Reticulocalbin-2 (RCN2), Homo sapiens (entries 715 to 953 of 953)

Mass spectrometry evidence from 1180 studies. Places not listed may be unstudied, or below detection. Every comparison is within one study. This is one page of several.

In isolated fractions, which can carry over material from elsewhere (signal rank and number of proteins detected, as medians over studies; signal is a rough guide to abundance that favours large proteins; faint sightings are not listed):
SH-SY5Y cells, extracellular neuromelanin-like granules: no. 110 of 1900 (1 study)
IMR-5 cells, plasma membrane: no. 180 of 4500 (1 study)
NB-EBC1 cells, plasma membrane: no. 190 of 5000 (1 study)
HEK293F cells, microsomes: no. 180 of 3500 (1 study)
SH-SY5Y cells, plasma membrane: no. 210 of 4600 (1 study)
HEK293T cells, REEP5-positive ER membrane vesicles: no. 230 of 3700 (1 study)
NLF cells, plasma membrane: no. 280 of 4300 (1 study)
Kelly cells, plasma membrane: no. 290 of 3400 (1 study)
NCCIT cells, membranes: no. 320 of 3400 (1 study)
NBL-S cells, plasma membrane: no. 390 of 4800 (1 study)
HEK293 cells, exported nanoparticle-condensate complexes: no. 280 of 2500 (1 study)
NGP cells, plasma membrane: no. 460 of 5500 (1 study)
glioblastoma cells, mitochondria-associated membranes: no. 540 of 7500 (1 study)
retinal pigment epithelium, mitochondria-enriched fraction: no. 400 of 4100 (1 study)
HEK293 cells, nucleoplasm: no. 410 of 4000 (1 study)
HAP1 cells, mitochondria: no. 340 of 2700 (1 study)
TOM-1 cells, cell surface: no. 330 of 2300 (1 study)
H1299 cells, nuclear inclusions: no. 400 of 3300 (1 study)
HEK293 cells, mitochondria: no. 420 of 3400 (5 studies, 370 to 730)
substantia nigra pars compacta, neuromelanin granules: no. 240 of 1200 (1 study)
HCT116 cells, membranes: no. 480 of 3800 (1 study)
SHEP21N cells, membranes: no. 440 of 3200 (1 study)
K562 cells, mitochondria soluble fraction: no. 380 of 2200 (1 study)
PC-3 cells, membranes: no. 570 of 4600 (1 study)
HEK293 cells, culture medium: no. 320 of 1300 (1 study)
BEAS-2B cells, cytoplasm: no. 560 of 3800 (1 study)
U2OS cells, mitochondria: no. 420 of 2100 (1 study)
Ewing sarcoma xenograft tumors, plasma membrane (Homo sapiens with Mus musculus): no. 410 of 1800 (1 study)
engineered vascular tissue, ECM-enriched extract (guanidine): no. 840 of 7800 (1 study)
fetal cortex cerebroids, soluble ECM fraction: no. 510 of 2800 (1 study)
brain white matter, myelin: no. 710 of 4600 (1 study)
HEK293T cells, mitochondria: no. 560 of 2700 (1 study)
fibroblasts, organelles: no. 890 of 6700 (1 study)
fibroblasts, organelles (Homo sapiens with Murine respirovirus): no. 910 of 6700 (1 study)
SUP-B15 cells, cell surface: no. 540 of 2300 (1 study)
HCT116 cells, nucleus: no. 800 of 4700 (1 study)
cancer-associated fibroblasts, culture medium: no. 760 of 4100 (1 study)
HEK293T cells, lysosomes: no. 640 of 2700 (1 study)
colorectal cancer cell lines, culture medium: no. 800 of 4100 (1 study)
L363 cells, cell surface: no. 690 of 3000 (1 study)
IMR-90 cells, soluble fraction: no. 1100 of 7100 (1 study)
fetal cortex cerebroids, cellular CHAPS-soluble fraction: no. 670 of 2700 (1 study)
16HBE14o- cells, microvesicles: no. 800 of 3800 (1 study)
SK-N-AS cells, plasma membrane: no. 870 of 4400 (1 study)
HCT116 cells, cytoplasm: no. 780 of 3200 (1 study)
SiHa cells, cytoplasm: no. 640 of 2200 (1 study)
LAPC-4 cells, extracellular vesicles: no. 1000 of 5600 (1 study)
fibroblasts, nucleus (Homo sapiens with Murine respirovirus): no. 1100 of 6600 (1 study)
SEM cells, cell surface: no. 680 of 2400 (1 study)
metastatic melanoma tissue, extracellular vesicles: no. 1100 of 6000 (1 study)
BEL-1 cells, cell surface: no. 680 of 2300 (1 study)
fibroblasts, nucleus: no. 1100 of 6600 (1 study)
SH-SY5Y cells, mitochondria: no. 780 of 3000 (1 study)
SK-N-BE(2)-C cells, plasma membrane: no. 1000 of 4900 (1 study)
iPSC-derived astrocytes, culture medium: no. 830 of 3100 (1 study)
HEK293T cells, microsomes: no. 1200 of 6400 (1 study)
K562 cells, mitochondria insoluble fraction: no. 770 of 2700 (1 study)
HEK293 cells, soluble fraction: no. 980 of 4300 (1 study)
hippocampus, lysis buffer extract: no. 1000 of 4300 (1 study)
K562 cells, mitochondria: no. 870 of 3100 (1 study)
HEK293T cells, extracellular vesicles: no. 1000 of 4200 (1 study)
Huh7 cells, cytoplasm: no. 1200 of 5700 (1 study)
fibroblasts, mitochondria-enriched membranes: no. 890 of 3100 (1 study)
NCI-H358 cells in decellularized lung scaffold, extracellular matrix extract (Homo sapiens with Rattus norvegicus): no. 880 of 3000 (1 study)
cerebral cortex, microvessels: no. 1300 of 6100 (1 study)
RPMI 8226 cells, cell surface: no. 960 of 3400 (1 study)
cerebral cortex, synaptoneurosomes: no. 1200 of 5400 (1 study)
pancreatic cancer cell lines, cell surface: no. 1000 of 3600 (1 study)
lung cancer cell lines, culture medium: no. 1100 of 4100 (1 study)
MDA-MB-231 cells, membranes: no. 1100 of 4300 (1 study)
engineered vascular tissue, soluble extract: no. 1600 of 8100 (1 study)
ASC52telo cells, extracellular vesicles: no. 1100 of 3700 (1 study)
pancreatic cancer cell lines, culture medium: no. 1200 of 4100 (1 study)
SW480 cells, culture medium: no. 1500 of 5100 (1 study)
IMR-90 cells, insoluble fraction: no. 1900 of 7300 (1 study)

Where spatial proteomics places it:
endoplasmic reticulum: MRC-5 cells, fibroblasts, HFFF2 cells, U2OS cells, liver, HEK293 cells, SGBS adipocytes, THP-1 cells, iNeurons, CFBE41o- cells, A549 cells

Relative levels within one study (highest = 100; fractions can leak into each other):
endometrium cancer cell lines 100, bone cancer cell lines 96, central nervous system cancer cell lines 94, skin cancer cell lines 79, down to haematopoietic and lymphoid cancer cell lines 29
HBMEC/ciB cells crude membranes 100, hCMEC/D3 cells crude membranes 69, HBMEC/ciB cells plasma membrane 56, hCMEC/D3 cells plasma membrane 39
HCC1569 cells 100, MCF7 cells 70, HCC1187 cells 65, HCC1954 cells 63, down to SK-BR-3 cells 45
HCC1937 cells 100, HCC1599 cells 84, SUM185PE cells 70, MDA-MB-468 cells 56, down to MDA-MB-453 cells 41
neural progenitor cells 100, cortical neurons 86, induced pluripotent stem cells 33
hepatic stellate cells 100, liver sinusoidal endothelial cells 29, Kupffer cells 7, hepatocytes 6
embryoid bodies 100, embryonic stem cells 66, foreskin fibroblasts 51
TOM-1 cells cell surface 100, SUP-B15 cells cell surface 47, SEM cells cell surface 34, BEL-1 cells cell surface 29, down to EBV B lymphoblastoid cells cell surface 7
NB4 cells 100, HL-60 cells 94, Kasumi-1 cells 80, KG-1a cells 63, down to MM6 cells 10
TT cells 100, SU.86.86 cells 88, COR-L24 cells 67, KYSE-270 cells 43
MKN cells 100, HFE cells 65, NUGC cells 20
fractions of trophectoderm stem cells: whole 100, nanovesicles 85, extracellular vesicles 30
white adipose tissue 100, adipocytes 73, stromal vascular fraction 48
SNU-182 cells 100, Huh7 cells 69, Hep3B cells 53, HuH-6 cells 42, down to HuH-1 cells 17
LPS141 cells 100, A431 cells 71, MCF7 cells 69, SK-MEL-2 cells 60, down to BLM cells 32
cancer-associated fibroblasts culture medium 100, colorectal cancer cell lines culture medium 93, lung cancer cell lines culture medium 62, pancreatic cancer cell lines culture medium 51
PANC-1 cells 100, HPAC cells 70, SW1990 cells 45, Panc 10.05 cells 45, down to AsPC-1 cells 42
SNU-182 cells 100, Huh7 cells 70, Hep3B cells 53, Huh-6 cells 42, down to HuH-1 cells 17
NCI-H1437 cells culture medium 100, NCI-H23 cells culture medium 40, NCI-H1975 cells culture medium 15
KURAMOCHI cells 100, IGROV1 cells 64, OVSAHO cells 60, A2780 cells 53, down to ES-2 cells 29
fractions of neural stem cells: whole 100, cytosol 89, nucleus 38
MOLM-16 cells 100, K562 cells 73, NOMO-1 cells 41
fractions of HEK293T cells: REEP5-positive ER membrane vesicles 100, microsomes 15, whole 6
fractions of HEK293T cells: SEC61b-positive ER membrane vesicles 100, microsomes 19, whole 8
fractions of MDA-MB-231 cells: large extracellular vesicles 100, motile vesicles 57, blebbisomes 42, small extracellular vesicles 3

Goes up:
human A375 melanoma cells; gemcitabine (20 nM, 24 h) vs untreated: 1.5x (n=3)
human A673 Ewing sarcoma cells with doxycycline-inducible EWSR1-FLI1 shRNA; doxycycline-induced EWSR1-FLI1 knockdown vs untreated: 1.9x (n=3)
human acute myeloid leukaemia cells; TGS1 knockdown vs control shRNA: quantified only in TGS1 knockdown (n=3)
primary human brain astrocytes cultured from healthy cortical tissue; SARS-CoV-2 infection vs mock: 1.5x (n=3)
primary human brain astrocytes cultured from healthy cortical tissue; HIV-1 and SARS-CoV-2 co-infection vs mock: 1.6x (n=3)
brain microvessels isolated from post-mortem human cortex; development group (neonates and infants) vs children and adults: 1.9x (n=10)
human cerebral organoids derived from stem cells; day 25 vs day 0 of differentiation: 1.3x (n=4)
colon tissue from colorectal cancer patients; colorectal cancer tumor vs adjacent normal tissue: 1.6x (n=45)
colorectal adenocarcinoma tissue of colorectal cancer patients vs colonic mucosa of colorectal cancer patients; colorectal adenocarcinoma vs matched benign colonic mucosa: 1.7x (n=15)
cultured human cells (FamC set); Torin plus ATR inhibitor vs Torin alone: 1.4x (n=4)
embryoid bodies differentiated from human H9 embryonic stem cells vs human H9 embryonic stem cells; embryoid body differentiation vs undifferentiated stem cells: 1.5x (n=3)
human HEK293T cells; cPDS vs untreated: 2x (n=5)
lysosomes purified from human HEK293T cells; LYSET knockout vs wild type: 1.8x (n=3)
differentiated human HepaRG hepatocyte-like cells; high-dose deoxynivalenol vs DMSO vehicle: 1.7x (n=4)
H9 human embryonic stem cells differentiating into induced neurons by NGN2 induction; day 1 vs day 0 of neuronal differentiation: 1.4x (n=2)
H9 human embryonic stem cells differentiating into induced neurons by NGN2 induction; day 2 vs day 0 of neuronal differentiation: 1.4x (n=2)
H9 human embryonic stem cells differentiating into induced neurons by NGN2 induction; day 4 vs day 0 of neuronal differentiation: 1.4x (n=2)
H9 human embryonic stem cells differentiating into induced neurons by NGN2 induction; day 6 vs day 0 of neuronal differentiation: 1.6x (n=2); this study has 3 more such comparisons
human H9 embryonic stem cell-derived induced neurons at day 20 of differentiation; ATG12 knockout vs wild type: 1.5x (n=4)
human H9 embryonic stem cell-derived induced neurons at day 20 of differentiation; penta ER-phagy receptor knockout vs wild type: 1.4x (n=4)
human induced pluripotent stem cells 201B7 vs human dermal fibroblasts HDF1388 in culture; iPSC 201B7 vs parental dermal fibroblasts: quantified only in iPSC (n=3)
human KOLF2.1J iPSCs differentiated into neurons in culture; day 7 of neuronal differentiation vs undifferentiated iPSCs: 1.5x (n=5)
human NGN3-inducible iPSC-derived neurons (NGN3m line) differentiated in culture; day 3 vs day 0 of doxycycline-induced NGN3 differentiation: 1.8x (n=3)
human NGN3-inducible iPSC-derived neurons (NGN3m line) differentiated in culture; day 5 vs day 0 of doxycycline-induced NGN3 differentiation: 2.5x (n=3)
human iPSC-derived (KOLF2.1J) neurons differentiated for 21 days; HSV-1 (MOI 1, 5 days) vs mock infection: 1.5x (n=3)
human Ff-I01 iPSCs differentiated into hepatocyte-like cells in 2D culture; day 7 of differentiation vs day 0 iPSCs: 1.6x (n=3)
human Ff-I01 iPSCs differentiated into hepatocyte-like cells in 2D culture; day 9 of differentiation vs day 0 iPSCs: 1.4x (n=3)
human Ff-I01 iPSCs differentiated into hepatocyte-like cells in 2D culture; day 11 of differentiation vs day 0 iPSCs: 1.7x (n=3)
human Ff-I01 iPSCs differentiated into hepatocyte-like cells in 2D culture; day 13 of differentiation vs day 0 iPSCs: 2.1x (n=3)
human Ff-I01 iPSCs differentiated into hepatocyte-like cells in 2D culture; day 17 of differentiation vs day 0 iPSCs: 1.7x (n=2)
immortalized human KM155C25 skeletal muscle satellite cells; differentiation day 3 (72 h) vs proliferating myoblasts (day -1): 1.4x (n=3)
immortalized human KM155C25 skeletal muscle satellite cells; differentiation day 4 (96 h) vs proliferating myoblasts (day -1): 1.3x (n=3)
liver tissue from patients with hepatocellular carcinoma; hepatocellular carcinoma tumor vs adjacent non-tumor tissue: 2.1x (n=124)
human LNCaP prostate cancer cells vs human RWPE-1 benign prostate epithelial cells; LNCaP prostate cancer cells vs benign RWPE-1 cells, both in MEM: 2.4x (n=3)
human LUHMES cells differentiated towards neurons in culture; day 15 of differentiation vs day 0, wild type: 2.3x (n=3)
primary non-small cell lung tumours from patients; squamous cell carcinoma vs adenocarcinoma: 1.8x (n=24)
human MCF-7 breast cancer cells FACS-sorted from 3D spheroids; co-culture with neural progenitor cells vs spheroids alone: 1.3x (n=4)
human MHH-ES-1 Ewing sarcoma cells with doxycycline-inducible EWSR1-FLI1 shRNA; doxycycline-induced EWSR1-FLI1 knockdown vs untreated: 1.6x (n=3)
human MM.1S multiple myeloma cells; E14 (1 µM, 18 h) vs DMSO: 1.6x (n=4)
mitochondria isolated from human MOLM-13 Cas9-expressing leukemia cells; COX4I1 sgRNA vs control sgRNA: 1.4x (n=3)
primary human myotubes differentiated in culture from skeletal muscle myoblasts in serum-free medium; IGF1 supplementation vs none, day 8 of differentiation: 2x (n=4)
neural progenitor cells differentiated from human induced pluripotent stem cells vs human induced pluripotent stem cells; neural progenitor cells vs pluripotent stem cells: 3x (n=6)
3D neural stem cell spheroids derived from human SBAD2 iPSCs by neural induction vs human SBAD2 induced pluripotent stem cells; day 21 neural stem cells vs day 0 iPSCs: 2x (n=5)
conditioned medium of human pancreatic stellate cells; crenolanib vs PDGFB: 1.7x (n=3)
human PaTu-8988T pancreatic cancer cells; 5 uM brequinar (24 h) vs DMSO: 1.7x (n=3)
human POE Ewing sarcoma cells with doxycycline-inducible EWSR1-FLI1 shRNA; doxycycline-induced EWSR1-FLI1 knockdown vs untreated: 1.5x (n=3)
patient-derived organoids from metastatic prostate cancer (line B110L); olaparib plus abiraterone (24 h) vs untreated: 2.5x (n=2)
patient-derived organoids from metastatic prostate cancer (line B110L); olaparib plus abiraterone vs olaparib alone (24 h): 1.7x (n=2)
human ReNcell neural stem cells differentiated into neurons; day 3 vs day 0 of neuronal induction, 2D culture: 1.7x (n=2)
human ReNcell neural stem cells differentiated into neurons; day 8 vs day 0 of neuronal induction, 2D culture: 1.8x (n=2)
human ReNcell neural stem cells differentiated into neurons; day 18 vs day 0 of neuronal induction, 3D culture: 1.6x (n=2)
human SH-SY5Y neuroblastoma cells; retinoic acid in 10% FBS for 6 days vs undifferentiated: 1.7x (n=3)
human SH-SY5Y neuroblastoma cells; retinoic acid then retinoic acid plus TPA in 10% FBS for 6 days vs undifferentiated: 1.6x (n=3)
human SH-SY5Y neuroblastoma cells; retinoic acid in 3% FBS for 6 days vs undifferentiated: 1.5x (n=3)
human SH-SY5Y neuroblastoma cells; retinoic acid then retinoic acid plus TPA in 3% FBS for 6 days vs undifferentiated: 1.6x (n=3)
human SH-SY5Y neuroblastoma cells; differentiation for 10 days vs undifferentiated, wild type: 1.8x (n=3)
formalin-fixed paraffin-embedded soft tissue sarcoma tumours from patients; synovial sarcoma vs undifferentiated pleomorphic sarcoma: 1.9x (n=8)
human pluripotent stem cells differentiating into cerebral organoids; 4 days vs 0 min of differentiation: 1.3x (n=4)
human pluripotent stem cells differentiating into cerebral organoids; 8 days vs 0 min of differentiation: 1.4x (n=4)
patient-derived SU-DIPGXIII diffuse midline glioma cells; FB23-2 (8 µM, 24 h) vs DMSO: 2.3x (n=3)
human SW620 colorectal cancer cells; oxaliplatin vs untreated, both with OGT knockdown: 2.3x (n=3)
in vitro stimulated primary human T cells; chronic vs acute stimulation at day 6: 2.7x (n=3)
PMA-differentiated human THP-1 macrophages vs human THP-1 cells; PMA-differentiated M0 macrophages vs undifferentiated THP-1 monocytes: 3.2x (n=3)
human U1 promonocytic cells latently infected with HIV-1; prostratin vs untreated: 1.3x (n=3)
human UM-Chor1 chordoma cells expressing Cas9; TBXT-inhibiting DARPin D4 vs control DARPin E3_5, both with IGFBP3 knockout: 1.6x (n=3)
uterine fibroid tissue from women undergoing surgery vs uterine myometrium tissue from women undergoing surgery for uterine fibroids; fibroid vs myometrium: 1.4x (n=39)

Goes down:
human 22Rv1 prostate cancer cells; PeS-9 (4 µM, 48 h) vs DMSO vehicle: 1.7x (n=3)
human oocytes and preimplantation embryos from clinically discarded material; 2-cell embryo vs germinal vesicle oocyte: 2.5x (n=2)
human A1847 ovarian cancer cells; dBET6-resistant vs parental: 2.5x (n=4)
human A1847 ovarian cancer cells; thalidomide-degrader-resistant vs parental: 1.7x (n=4)
primary B cells isolated from human peripheral blood and cultured; EBV infection (4 days) vs uninfected: 2.1x (n=3)
primary B cells isolated from human peripheral blood and cultured; EBV infection (7 days) vs uninfected: 3.2x (n=3)
primary B cells isolated from human peripheral blood and cultured; EBV infection (14 days) vs uninfected: 3x (n=3)
primary B cells isolated from human peripheral blood and cultured; EBV infection (28 days) vs uninfected: 2.1x (n=3)
human BT-549 breast cancer cells vs human MCF-10A breast epithelial cells; BT-549 triple-negative breast cancer cells vs non-tumorigenic MCF-10A cells: 2.6x (n=9)
human CD4+ T cells infected in vitro with wild-type HIV-1; tazemetostat vs DMSO, wild-type HIV-1 infection: 2.2x (n=6)
10-week cortical organoids differentiated from human induced pluripotent stem cells vs human induced pluripotent stem cells (UCLiOO017-A-1 line); cortical organoids (IDMA medium) vs undifferentiated iPSCs: 1.7x (n=3)
10-week cortical organoids differentiated from human induced pluripotent stem cells vs human induced pluripotent stem cells (UCLiOO017-A-1 line); cortical organoids (BrainPhys medium) vs undifferentiated iPSCs: 2.2x (n=3)
normal human epidermal keratinocytes cultured from neonatal foreskin; Q-VD-OPh vs DMSO vehicle: quantified only in DMSO vehicle (n=3)
frontal cortex tissue homogenates from human donors; cerebral amyloid angiopathy vs non-demented controls (Braak 0-3): 1.6x (n=5)
human HEK293T cells; MG132 vs DMSO in complete medium: 1.5x (n=4)
human HEK293T cells; MG132 vs DMSO in cysteine-free medium: 1.8x (n=4)
human HepG2 cells; PRMT6 knockout vs none, both in JMJD5 knockout cells: 2.2x (n=3)
human HT-1080 fibrosarcoma cells; elesclomol with CuCl2 vs vehicle (DMSO): 1.4x (n=3)
human Huh7.5 hepatoma cells transduced with lentivirus; Zika virus infection vs mock, in empty-vector control cells: 3.5x (n=4)
human Huh7.5 hepatoma cells transduced with lentivirus; dengue virus 2 infection vs mock, in empty-vector control cells: 1.7x (n=5)
human IMR-32 neuroblastoma cells stably transduced with shRNA lentivirus; PHLDA1 silencing vs control shRNA: 1.5x (n=5)
human iPSC-derived NGN2-induced glial-free excitatory neurons (igNeurons) differentiated from iPSCs; day 15 vs day 9 of differentiation: 1.7x (n=3)
infrarenal abdominal aorta tissue from human adults; aneurysm tissue without thrombus vs control aorta: 6x (n=5)
human iPSC-derived cardiomyocytes; day 60 vs day 5 of maturation, wild type: 3.2x (n=3)
human iPSC-derived cardiomyocytes; day 60 vs day 5 of maturation, cTnC D65A mutant: 3.1x (n=3)
human KOLF2.1J iPSCs differentiated into neurons in culture; day 28 of neuronal differentiation vs undifferentiated iPSCs: 1.6x (n=5)
human jejunal enteroids derived from adult stem cells; basal-out suspension culture vs Matrigel culture, both in differentiation medium for 6 days: 2x (n=4)
human JeKo-1 mantle cell lymphoma cells with CRISPR activation; CTL019 CAR-T cells (3 days) vs no CAR-T cells, non-targeting control: 1.5x (n=3)
human K029A melanoma cells; chronic BRAF-inhibitor resistant vs parental, both DMSO-treated: 1.9x (n=3)
human K562 cells with SNORD91A gene inactivated; PMA vs untreated, in SNORD91A-inactivated cells: 1.8x (n=4)
human K562 leukemia cells; CDS2 knockout vs control sgRNA: 1.8x (n=4)
membrane proteins from human lung adenocarcinoma cell lines; CL1-5 cell line vs CL1-0 cell line: quantified only in CL1-0 (n=3)
human MDA-MB-231 triple-negative breast cancer cells; cisplatin-resistant vs cisplatin-sensitive: 1.8x (n=3)
WHO grade I meningioma tumour tissue from patients; formalin-fixed paraffin-embedded vs fresh frozen preservation: 1.8x (n=8)
pancreatic cells differentiated in vitro from human embryonic stem cell line HUES8; day 59 duct-like organoids vs day 13 pancreatic progenitors: 1.5x (n=3)
in vitro differentiated human SGBS adipocytes; 10 µM TCBPS vs DMSO (8 days): 1.7x (n=4)
intact dorsal forebrain-enriched telencephalic organoids grown from human H9 embryonic stem cells; day 60 vs day 40: 1.4x (n=3)
formalin-fixed paraffin-embedded testis biopsies from men with azoospermia; Sertoli cell only syndrome vs obstructive azoospermia with normal spermatogenesis: 2x (n=9)
culture supernatant of human THP-1 cells; TNF plus cycloheximide (4 h) vs before treatment: 2.3x (n=4)
human U-2 OS osteosarcoma cells; 32 °C vs 37 °C in CPSF6 knockdown cells: 1.5x (n=4)
tissue-engineered human veins; reconditioning with whole blood vs decellularized: 1.6x (n=15)

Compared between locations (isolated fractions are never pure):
extracellular vesicles isolated by density gradient from postmortem brain tissue of individuals with Alzheimer's disease; density fraction 4 (endo-lysosomal-enriched EVs) vs fraction 1 (plasma membrane-enriched EVs): 3.6x higher (n=8)
extracellular vesicles isolated by density gradient from postmortem brain tissue of individuals with Alzheimer's disease; density fraction 7 (mitochondria-enriched EVs) vs fraction 4 (endo-lysosomal-enriched EVs): 2.1x higher (n=8)
extracellular vesicles isolated by density gradient from postmortem brain tissue of individuals with Alzheimer's disease; density fraction 8 vs fraction 1: 4.5x higher (n=5)
Homo sapiens CD4+ T cells; membrane/organelle fraction vs cytosol, resting cells: 3.6x higher (n=3)
Homo sapiens cultured cells; nucleus vs cytoplasm in mock-infected cells: 12x lower (n=4)
Homo sapiens; cultured fibroblasts vs cultured keratinocytes: 2.8x higher (n=5)
Homo sapiens; foreskin fibroblasts vs HS980 embryonic stem cells: 1.5x lower (n=3)
Homo sapiens foreskin fibroblasts; nuclear vs cytoplasmic fraction, mock-infected: 2.4x lower (n=3)
Homo sapiens HBMEC/ciB cells; plasma membrane vs crude membrane in HBMEC/ciB cells: 1.7x lower (n=3)
Homo sapiens hCMEC/D3 cells; plasma membrane vs crude membrane in hCMEC/D3 cells: 1.8x lower (n=3)
human HEK293T cells expressing cleavable epitope-tagged REEP5; microsomes vs cell lysate: 2.5x higher (n=3)
human HEK293T cells expressing cleavable epitope-tagged SEC61b; microsomes vs cell lysate: 2x higher (n=3)
Homo sapiens; hepatic stellate cells vs hepatocytes: 16x higher (n=3)
Homo sapiens; HT-29 cells vs iPSCs: 1.3x lower (n=3)
Homo sapiens; hiPS cells vs HEK293 cells, both carrying inducible KRAB-dCas9: 3.1x higher (n=3)
Homo sapiens; KURAMOCHI vs OVSAHO cells: 1.5x higher (n=6)
Homo sapiens; KURAMOCHI vs NIHOVCAR3 cells: 2.9x higher (n=6)
Homo sapiens; KURAMOCHI vs CAOV3 cells: 2.1x higher (n=6)
sorted cells of the IDH1-mutant astrocytoma-derived line LGG275 after growth factor withdrawal; CD44-negative GLAST-negative oligodendrocyte-like cells vs CD44-positive GLAST-positive astrocyte-like cells: 1.5x higher (n=3)
Homo sapiens; liver sinusoidal endothelial cells vs hepatocytes: 4.9x higher (n=3)
Homo sapiens; MCF-7 vs HEK293 cells: 1.9x lower (n=3)
extracellular vesicles from human MDA-MB-231 breast cancer cells; MoVes vs small EVs: 18x higher (n=3)
human neural stem cells; nucleus vs whole cell input: 2.7x lower (n=4)
human neural stem cells; nucleus vs cytosol: 2.4x lower (n=4)
Homo sapiens; PC3 vs 22RV1 cells, both vehicle controls in full medium: 2.1x lower (n=2)
Homo sapiens skeletal muscle; type II vs type I fibers, before training: 1.6x higher (n=12)
Homo sapiens trophectoderm stem cells; extracellular vesicles vs whole cell lysate: 2.7x lower (n=6)
Homo sapiens; whole adipose tissue vs stromal vascular fraction: 2.1x higher (n=7)
laser-microdissected formalin-fixed post-mortem human brain tissue; white matter vs cortex in control brain: 6.7x lower (n=3)

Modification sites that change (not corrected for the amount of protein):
T137 phosphorylation (Q14257): human MCF7 breast cancer cells; long-term oestrogen deprivation (LTED) vs estradiol-supplemented wild type: 5.6x lower (n=3)
T137 phosphorylation (Q14257): human retinal pigment epithelial cells; okadaic acid vs untreated: 2x higher (n=3)